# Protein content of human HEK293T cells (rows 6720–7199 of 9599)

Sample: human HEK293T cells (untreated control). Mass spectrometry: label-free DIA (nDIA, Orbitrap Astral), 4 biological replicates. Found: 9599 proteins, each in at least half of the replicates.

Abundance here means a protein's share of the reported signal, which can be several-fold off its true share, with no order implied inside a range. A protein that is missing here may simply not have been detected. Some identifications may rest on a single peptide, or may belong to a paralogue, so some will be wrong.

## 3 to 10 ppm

| symbol | protein id |
| --- | --- |
| ABHD17A | Q96GS6 |
| ACD | Q96AP0 |
| ADARB1 | P78563 |
| ADCY3 | O60266 |
| AEBP2 | Q6ZN18 |
| AGMAT | Q9BSE5 |
| AGO3 | Q9H9G7 |
| AKAP11 | Q9UKA4 |
| AKIP1 | Q9NQ31 |
| AKIRIN2 | Q53H80 |
| ALAS1 | P13196 |
| ALG12 | Q9BV10 |
| ALKBH7 | Q9BT30 |
| AMOTL1 | Q8IY63 |
| ANKRD34C | P0C6C1 |
| ANKRD50 | Q9ULJ7 |
| AP1S3 | Q96PC3 |
| APBB1IP | Q7Z5R6 |
| ARF1 | P84077 |
| ARHGAP19 | Q14CB8 |
| ARHGAP26 | Q9UNA1 |
| ARHGAP32 | A7KAX9 |
| ARHGEF10L | Q9HCE6 |
| ARHGEF16 | Q5VV41 |
| ARHGEF26 | Q96DR7 |
| ARL10 | Q8N8L6 |
| ARL6IP6 | Q8N6S5 |
| ARLN | Q8WVX3 |
| ARMC5 | Q96C12 |
| ARSA | P15289 |
| ARSK | Q6UWY0 |
| ASAP2 | O43150 |
| ASAP3 | Q8TDY4 |
| ATAT1 | Q5SQI0 |
| ATCAY | Q86WG3 |
| ATG4C | Q96DT6 |
| ATP7B | P35670 |
| ATP8B2 | P98198 |
| ATP9B | O43861 |
| ATRN | O75882 |
| BAD | Q92934 |
| BCDIN3D | Q7Z5W3 |
| BDH1 | Q02338 |
| BDP1 | A6H8Y1 |
| BLOC1S5 | Q8TDH9 |
| BNIP3 | Q12983 |
| BRMS1 | Q9HCU9 |
| BRWD3 | Q6RI45 |
| BTBD2 | Q9BX70 |
| BTN2A1 | Q7KYR7 |
| C16orf89 | Q6UX73 |
| C2orf72 | A6NCS6 |
| C9orf72 | Q96LT7 |
| CABLES1 | Q8TDN4 |
| CACHD1 | Q5VU97 |
| CACNA2D1 | P54289 |
| CAMKMT | Q7Z624 |
| CARMIL2 | Q6F5E8 |
| CASP9 | P55211 |
| CCDC102A | Q96A19 |
| CCDC127 | Q96BQ5 |
| CCDC167 | Q9P0B6 |
| CCDC28A | Q8IWP9 |
| CCDC71 | Q8IV32 |
| CCNDBP1 | O95273 |
| CCP110 | O43303 |
| CD82 | P27701 |
| CDC42SE2 | Q9NRR3 |
| CDCA4 | Q9BXL8 |
| CELSR1 | Q9NYQ6 |
| CENPK | Q9BS16 |
| CENPL | Q8N0S6 |
| CENPN | Q96H22 |
| CENPP | Q6IPU0 |
| CENPX | A8MT69 |
| CEP170B | Q9Y4F5 |
| CEP295 | Q9C0D2 |
| CEP95 | Q96GE4 |
| CERS5 | Q8N5B7 |
| CETN3 | O15182 |
| CIR1 | Q86X95 |
| CLCN2 | P51788 |
| CLN3 | Q13286 |
| CMIP | Q8IY22 |
| CMTM7 | Q96FZ5 |
| CNOT6L | Q96LI5 |
| CNTN1 | Q12860 |
| COL14A1 | Q05707 |
| COMTD1 | Q86VU5 |
| CPQ | Q9Y646 |
| CROT | Q9UKG9 |
| CSGALNACT2 | Q8N6G5 |
| CTDSP1 | Q9GZU7 |
| CTNNBIP1 | Q9NSA3 |
| CYLD | Q9NQC7 |
| CYP2U1 | Q7Z449 |
| DAAM1 | Q9Y4D1 |
| DCAF10 | Q5QP82 |
| DCAF6 | Q58WW2 |
| DENND11 | A4D1U4 |
| DGKD | Q16760 |
| DGKE | P52429 |
| DGKZ | Q13574 |
| DGUOK | Q16854 |
| DHDDS | Q86SQ9 |
| DIRAS1 | O95057 |
| DNAAF2 | Q9NVR5 |
| DNAJB14 | Q8TBM8 |
| DNAJC14 | Q6Y2X3 |
| DOP1B | Q9Y3R5 |
| DPH6 | Q7L8W6 |
| DPP8 | Q6V1X1 |
| DRAM2 | Q6UX65 |
| DSTYK | Q6XUX3 |
| DTX3L | Q8TDB6 |
| DYNC2I1 | Q8WVS4 |
| DYNLT2B | Q8WW35 |
| E2F5 | Q15329 |
| EIF2AK3 | Q9NZJ5 |
| ELF1 | P32519 |
| EN1 | Q05925 |
| EN2 | P19622 |
| EPG5 | Q9HCE0 |
| ERAP2 | Q6P179 |
| ERF | P50548 |
| ESCO2 | Q56NI9 |
| ETNK2 | Q9NVF9 |
| ETV6 | P41212 |
| EVI5 | O60447 |
| EXOG | Q9Y2C4 |
| EXT2 | Q93063 |
| EZH1 | Q92800 |
| FAAP100 | Q0VG06 |
| FAM124A | Q86V42 |
| FAM133B | Q5BKY9 |
| FAM204A | Q9H8W3 |
| FANCB | Q8NB91 |
| FASTKD3 | Q14CZ7 |
| FBN2 | P35556 |
| FBXL15 | Q9H469 |
| FBXO11 | Q86XK2 |
| FBXO28 | Q9NVF7 |
| FBXO33 | Q7Z6M2 |
| FBXO45 | P0C2W1 |
| FBXW11 | Q9UKB1 |
| FDX2 | Q6P4F2 |
| FES | P07332 |
| FGD1 | P98174 |
| FIGN | Q5HY92 |
| FIRRM | Q9NSG2 |
| FNDC3B | Q53EP0 |
| FOXG1 | P55316 |
| FOXRED2 | Q8IWF2 |
| FRRS1 | Q6ZNA5 |
| FYN | P06241 |
| FZD3 | Q9NPG1 |
| FZR1 | Q9UM11 |
| GALNT11 | Q8NCW6 |
| GATA4 | P43694 |
| GIGYF1 | O75420 |
| GKAP1 | Q5VSY0 |
| GNA12 | Q03113 |
| GNPTG | Q9UJJ9 |
| GOLGA1 | Q92805 |
| GORAB | Q5T7V8 |
| GPC3 | P51654 |
| GPCPD1 | Q9NPB8 |
| GPR180 | Q86V85 |
| GPS2 | Q13227 |
| GRIP1 | Q9Y3R0 |
| GXYLT2 | A0PJZ3 |
| H3-3A | P84243 |
| HAL | P42357 |
| HASPIN | Q8TF76 |
| HAUS7 | Q99871 |
| HERPUD2 | Q9BSE4 |
| HGSNAT | Q68CP4 |
| HJURP | Q8NCD3 |
| HOMER2 | Q9NSB8 |
| HOXA10 | P31260 |
| HOXC10 | Q9NYD6 |
| HPS4 | Q9NQG7 |
| ICE1 | Q9Y2F5 |
| IFFO1 | Q0D2I5 |
| IFNGR1 | P15260 |
| IFT140 | Q96RY7 |
| IFT20 | Q8IY31 |
| IFT70A | Q86WT1 |
| IGFBP2 | P18065 |
| IL17RA | Q96F46 |
| INPP5K | Q9BT40 |
| IQSEC2 | Q5JU85 |
| IREB2 | P48200 |
| ISL1 | P61371 |
| ITFG1 | Q8TB96 |
| JUN | P05412 |
| KANSL3 | Q9P2N6 |
| KAT5 | Q92993 |
| KBTBD11 | O94819 |
| KBTBD2 | Q8IY47 |
| KBTBD6 | Q86V97 |
| KBTBD8 | Q8NFY9 |
| KCMF1 | Q9P0J7 |
| KCTD1 | Q719H9 |
| KCTD10 | Q9H3F6 |
| KDELR3 | O43731 |
| KLHL20 | Q9Y2M5 |
| KLHL26 | Q53HC5 |
| KLHL7 | Q8IXQ5 |
| KRIT1 | O00522 |
| KRT10 | P13645 |
| LAMA5 | O15230 |
| LATS2 | Q9NRM7 |
| LCOR | Q96JN0 |
| LIAS | O43766 |
| LIMK1 | P53667 |
| LMBRD1 | Q9NUN5 |
| LPGAT1 | Q92604 |
| LPIN1 | Q14693 |
| LRCH4 | O75427 |
| LRFN3 | Q9BTN0 |
| LSM10 | Q969L4 |
| MAGI1 | Q96QZ7 |
| MAN2A2 | P49641 |
| MARCHF6 | O60337 |
| MBD1 | Q9UIS9 |
| MEA1 | Q16626 |
| MEF2C | Q06413 |
| MEIS1 | O00470 |
| METAP1D | Q6UB28 |
| MEX3A | A1L020 |
| MEX3C | Q5U5Q3 |
| MFSD5 | Q6N075 |
| MGAT5 | Q09328 |
| MIB1 | Q86YT6 |
| MIER2 | Q8N344 |
| MIF4GD | A9UHW6 |
| MINDY1 | Q8N5J2 |
| MINDY4 | Q4G0A6 |
| MKNK1 | Q9BUB5 |
| MMADHC | Q9H3L0 |
| MNT | Q99583 |
| MON1A | Q86VX9 |
| MON1B | Q7L1V2 |
| MPV17L2 | Q567V2 |
| MRC2 | Q9UBG0 |
| MRPL42 | Q9Y6G3 |
| MRS2 | Q9HD23 |
| MSRA | Q9UJ68 |
| MT-CYB | P00156 |
| MTCL1 | Q9Y4B5 |
| MTFMT | Q96DP5 |
| MTMR3 | Q13615 |
| MTMR4 | Q9NYA4 |
| MYBL2 | P10244 |
| MYBPC2 | Q14324 |
| MYBPC3 | Q14896 |
| MYH4 | Q9Y623 |
| NAGA | P17050 |
| NAGPA | Q9UK23 |
| NBR1 | Q14596 |
| NCAPH2 | Q6IBW4 |
| NCKAP1L | P55160 |
| NCKAP5L | Q9HCH0 |
| NCOA3 | Q9Y6Q9 |
| NCR3LG1 | Q68D85 |
| NDRG4 | Q9ULP0 |
| NDUFAF6 | Q330K2 |
| NEIL2 | Q969S2 |
| NEK4 | P51957 |
| NFAT5 | O94916 |
| NFKBIE | O00221 |
| NOMO1 | Q15155 |
| NOS1AP | O75052 |
| NPAT | Q14207 |
| NR2F6 | P10588 |
| NRP1 | O14786 |
| NUFIP1 | Q9UHK0 |
| OBI1 | Q5W0B1 |
| OPHN1 | O60890 |
| OSTM1 | Q86WC4 |
| PABIR1 | Q96E09 |
| PAG1 | Q9NWQ8 |
| PAIP2 | Q9BPZ3 |
| PANK2 | Q9BZ23 |
| PANX1 | Q96RD7 |
| PATJ | Q8NI35 |
| PCGF1 | Q9BSM1 |
| PDE1A | P54750 |
| PDE3B | Q13370 |
| PDSS2 | Q86YH6 |
| PEAK1 | Q9H792 |
| PEX26 | Q7Z412 |
| PHF21A | Q96BD5 |
| PIAS1 | O75925 |
| PIAS4 | Q8N2W9 |
| PIBF1 | Q8WXW3 |
| PIK3AP1 | Q6ZUJ8 |
| PIK3C2B | O00750 |
| PIK3CA | P42336 |
| PITPNM1 | O00562 |
| PLCB4 | Q15147 |
| PLD1 | Q13393 |
| PLD2 | O14939 |
| PLEKHG4 | Q58EX7 |
| PLPP6 | Q8IY26 |
| PLSCR1 | O15162 |
| PNMA2 | Q9UL42 |
| PNMA5 | Q96PV4 |
| PNPLA2 | Q96AD5 |
| POC1A | Q8NBT0 |
| POLH | Q9Y253 |
| POLL | Q9UGP5 |
| PORCN | Q9H237 |
| PPFIA3 | O75145 |
| PPP1R3D | O95685 |
| PPP2CB | P62714 |
| PRDM15 | P57071 |
| PRKCE | Q02156 |
| PRKCZ | Q05513 |
| PRKRIP1 | Q9H875 |
| PROSER1 | Q86XN7 |
| PUS10 | Q3MIT2 |
| PUSL1 | Q8N0Z8 |
| RAB3IP | Q96QF0 |
| RAD51B | O15315 |
| RAD9A | Q99638 |
| RALGAPA2 | Q2PPJ7 |
| RBFA | Q8N0V3 |
| RBL1 | P28749 |
| RBM41 | Q96IZ5 |
| RBPMS2 | Q6ZRY4 |
| RETREG2 | Q8NC44 |
| REXO1 | Q8N1G1 |
| RFWD3 | Q6PCD5 |
| RFX7 | Q2KHR2 |
| RGS17 | Q9UGC6 |
| RHOB | P62745 |
| RHOF | Q9HBH0 |
| RILPL2 | Q969X0 |
| RMI1 | Q9H9A7 |
| RNASEL | Q05823 |
| RNF10 | Q8N5U6 |
| RNF113B | Q8IZP6 |
| ROMO1 | P60602 |
| RP9 | Q8TA86 |
| RPGRIP1L | Q68CZ1 |
| RYBP | Q8N488 |
| SAMD4A | Q9UPU9 |
| SCAI | Q8N9R8 |
| SCAPER | Q9BY12 |
| SDF2 | Q99470 |
| SDHAF4 | Q5VUM1 |
| SECISBP2 | Q96T21 |
| SELENOM | Q8WWX9 |
| SELENOS | Q9BQE4 |
| SESN3 | P58005 |
| SETMAR | Q53H47 |
| SGPP1 | Q9BX95 |
| SH2B1 | Q9NRF2 |
| SH3BP5 | O60239 |
| SH3PXD2A | Q5TCZ1 |
| SHB | Q15464 |
| SLAIN1 | Q8ND83 |
| SLC25A16 | P16260 |
| SLC25A21 | Q9BQT8 |
| SLC25A23 | Q9BV35 |
| SLC25A25 | Q6KCM7 |
| SLC25A30 | Q5SVS4 |
| SLC25A40 | Q8TBP6 |
| SLC25A43 | Q8WUT9 |
| SLC25A44 | Q96H78 |
| SLC26A6 | Q9BXS9 |
| SLC30A6 | Q6NXT4 |
| SLC35B1 | P78383 |
| SLC37A4 | O43826 |
| SLC39A11 | Q8N1S5 |
| SLC46A1 | Q96NT5 |
| SLC5A3 | P53794 |
| SLC7A6 | Q92536 |
| SMIM8 | Q96KF7 |
| SNX33 | Q8WV41 |
| SPATA20 | Q8TB22 |
| SPATA33 | Q96N06 |
| SPIRE1 | Q08AE8 |
| SPOCK1 | Q08629 |
| SPRTN | Q9H040 |
| SRSF8 | Q9BRL6 |
| ST7 | Q9NRC1 |
| STIM2 | Q9P246 |
| SUGCT | Q9HAC7 |
| SUMO3 | P55854 |
| SUV39H2 | Q9H5I1 |
| SYBU | Q9NX95 |
| SYNM | O15061 |
| SYT1 | P21579 |
| SZT2 | Q5T011 |
| TADA2B | Q86TJ2 |
| TAF1A | Q15573 |
| TBC1D20 | Q96BZ9 |
| TCEAL1 | Q15170 |
| TCEANC2 | Q96MN5 |
| TCF7L2 | Q9NQB0 |
| TCHH | Q07283 |
| TENT2 | Q6PIY7 |
| TERF1 | P54274 |
| TFAP2C | Q92754 |
| TFAP4 | Q01664 |
| TGFB1I1 | O43294 |
| TGM1 | P22735 |
| TICRR | Q7Z2Z1 |
| TLCD3A | Q8TBR7 |
| TMEM128 | Q5BJH2 |
| TMEM164 | Q5U3C3 |
| TMEM181 | Q9P2C4 |
| TMEM243 | Q9BU79 |
| TMEM50B | P56557 |
| TMEM68 | Q96MH6 |
| TMOD1 | P28289 |
| TMPPE | Q6ZT21 |
| TNFAIP8 | O95379 |
| TNIK | Q9UKE5 |
| TNRC6A | Q8NDV7 |
| TPRG1L | Q5T0D9 |
| TPRN | Q4KMQ1 |
| TPST2 | O60704 |
| TRAF3IP1 | Q8TDR0 |
| TRAF7 | Q6Q0C0 |
| TRIM36 | Q9NQ86 |
| TRIM41 | Q8WV44 |
| TRIM9 | Q9C026 |
| TRIT1 | Q9H3H1 |
| TRNAU1AP | Q9NX07 |
| TRPT1 | Q86TN4 |
| TRPV4 | Q9HBA0 |
| TSC22D3 | Q99576 |
| TSPAN15 | O95858 |
| TSPAN3 | O60637 |
| TUBGCP5 | Q96RT8 |
| TUFT1 | Q9NNX1 |
| TULP3 | O75386 |
| TXNDC16 | Q9P2K2 |
| TXNRD3 | Q86VQ6 |
| UBE2J2 | Q8N2K1 |
| UBR3 | Q6ZT12 |
| UGGT2 | Q9NYU1 |
| UNC13B | O14795 |
| UQCC4 | Q4G0I0 |
| USP40 | Q9NVE5 |
| USP46 | P62068 |
| UXS1 | Q8NBZ7 |
| VMA22 | Q96NT0 |
| VPS13B | Q7Z7G8 |
| VPS37D | Q86XT2 |
| VPS54 | Q9P1Q0 |
| WDR17 | Q8IZU2 |
| WDR19 | Q8NEZ3 |
| WDR25 | Q64LD2 |
| WDR7 | Q9Y4E6 |
| WDSUB1 | Q8N9V3 |
| WEE1 | P30291 |
| WNT5A | P41221 |
| YIPF2 | Q9BWQ6 |
| ZCCHC4 | Q9H5U6 |
| ZDHHC17 | Q8IUH5 |
| ZFAND5 | O76080 |
| ZFP64 | Q9NTW7 |
| ZFYVE27 | Q5T4F4 |
| ZKSCAN8 | Q15776 |
| ZMIZ1 | Q9ULJ6 |
| ZNF267 | Q14586 |
| ZNF358 | Q9NW07 |
| ZNF385A | Q96PM9 |
| ZNF444 | Q8N0Y2 |
| ZNF451 | Q9Y4E5 |
| ZNF511 | Q8NB15 |
| ZNF516 | Q92618 |
| ZNF747 | Q9BV97 |
| ZNF8 | P17098 |
| ZZZ3 | Q8IYH5 |